## Canis lupus MCM3 DNA replication licensing factor MCM3

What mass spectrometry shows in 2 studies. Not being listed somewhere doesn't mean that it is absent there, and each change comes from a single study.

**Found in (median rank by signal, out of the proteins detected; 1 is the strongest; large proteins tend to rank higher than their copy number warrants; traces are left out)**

MDCK cells (Canis lupus familiaris with Influenza A virus): rank 390 of 1300 (1 study)
SI-6 cells (Canis lupus familiaris with Influenza A virus): rank 490 of 1300 (1 study)

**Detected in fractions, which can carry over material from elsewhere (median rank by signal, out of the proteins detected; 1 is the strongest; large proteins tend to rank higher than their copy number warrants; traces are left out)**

dog uterine stromal cells, extracellular vesicles: rank 570 of 2200 (1 study)